**CNTN4 (Contactin-4), Homo sapiens**

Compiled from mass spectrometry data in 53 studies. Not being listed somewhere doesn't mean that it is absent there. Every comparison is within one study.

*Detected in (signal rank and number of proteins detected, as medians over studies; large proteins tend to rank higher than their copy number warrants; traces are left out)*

blood plasma; rank 320 of 780 (2 studies, 62 to 580)
vitreous humor; rank 350 of 640 (1 study)
aqueous humor; rank 460 of 940 (4 studies, 350 to 490)
cerebrospinal fluid; rank 480 of 920 (15 studies, middle half 400 to 530)
prefrontal cortex; rank 1800 of 8500 (1 study)
temporal cortex; rank 2000 of 4800 (2 studies, 1300 to 2800)
white matter; rank 3000 of 6900 (1 study)
cerebral cortex; rank 2800 of 5600 (3 studies, 1800 to 3700)
iPSC-derived cardioids; rank 2600 of 4600 (1 study)
premotor cortex; rank 2500 of 3700 (1 study)
iPSC-derived neural cells; rank 3900 of 8300 (1 study)
cortical organoids; rank 3700 of 6100 (1 study)
HT-1080 cells; rank 4900 of 8900 (1 study)
cerebral organoids; rank 4400 of 6800 (2 studies, 3700 to 5100)
thoracic aorta; rank 4400 of 6800 (1 study)
TT cells; rank 4800 of 8100 (1 study)
induced neurons; rank 5000 of 8000 (2 studies, 3600 to 6400)
NCI-H660 cells; rank 5500 of 9500 (1 study)
D283 Med cells; rank 6100 of 9600 (1 study)

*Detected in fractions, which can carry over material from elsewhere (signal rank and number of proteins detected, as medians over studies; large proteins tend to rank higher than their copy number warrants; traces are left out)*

cerebrospinal fluid, depleted of abundant proteins; rank 320 of 1400 (2 studies, 210 to 430)
blood serum, depleted of abundant proteins; rank 300 of 1100 (1 study)
cerebrospinal fluid, bead-enriched fraction; rank 390 of 1500 (1 study)

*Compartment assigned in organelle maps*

plasma membrane; iNeurons

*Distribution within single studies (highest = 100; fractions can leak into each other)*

SK-MEL-1 cells 100, SH-4 cells 16, G-361 cells 13, SK-MEL-3 cells 13, down to A375 cells 5

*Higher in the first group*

cortical organoids (IDMA medium) vs undifferentiated iPSCs — 10-week cortical organoids differentiated from human induced pluripotent stem cells vs human induced pluripotent stem cells (UCLiOO017-A-1 line) — quantified only in IDMA organoid (n=3)
cortical organoids (BrainPhys medium) vs undifferentiated iPSCs — 10-week cortical organoids differentiated from human induced pluripotent stem cells vs human induced pluripotent stem cells (UCLiOO017-A-1 line) — quantified only in BrainPhys organoid (n=3)
14 days of differentiation (PBS) vs undifferentiated — human neural stem cells differentiated in culture for 14 days vs human neural stem cells in culture — 1.8× (n=3)
elesclomol with CuCl2 vs vehicle (DMSO) — human HT-1080 fibrosarcoma cells — 1.7× (n=3)
day 1 vs day 0 of neuronal differentiation — H9 human embryonic stem cells differentiating into induced neurons by NGN2 induction — 4.9× (n=2)
day 2 vs day 0 of neuronal differentiation — H9 human embryonic stem cells differentiating into induced neurons by NGN2 induction — 12× (n=2)
day 4 vs day 0 of neuronal differentiation — H9 human embryonic stem cells differentiating into induced neurons by NGN2 induction — 16× (n=2)
day 6 vs day 0 of neuronal differentiation — H9 human embryonic stem cells differentiating into induced neurons by NGN2 induction — 25× (n=2); this study has 3 more such comparisons

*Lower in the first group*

COVID-19 patients vs healthy controls — high-abundance-protein-depleted serum from adult humans — 1.4× (n=7)
triple-negative breast tumor vs matched adjacent non-tumor tissue — surgically resected breast tissue from patients with triple-negative breast cancer — 2.2× (n=9)
subarachnoid hemorrhage vs control — cerebrospinal fluid from human patients — 1.4× (n=4)
hypoxia (1% O2, 1 week) vs normoxia (21% O2) — human HEK293 wild-type cells — quantified only in Normoxia (n=3)

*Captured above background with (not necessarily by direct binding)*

biotinylated glycoproteins vs non-biotinylated background, parental cells — culture medium of human 293T cells — 3.4× (n=4)

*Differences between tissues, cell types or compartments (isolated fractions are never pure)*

extracellular vesicles vs neat plasma — Homo sapiens blood plasma — 11× lower (n=2, technical repeats)
extracellular vesicles vs input CSF — Homo sapiens cerebrospinal fluid — 2.7× lower (n=2, technical repeats)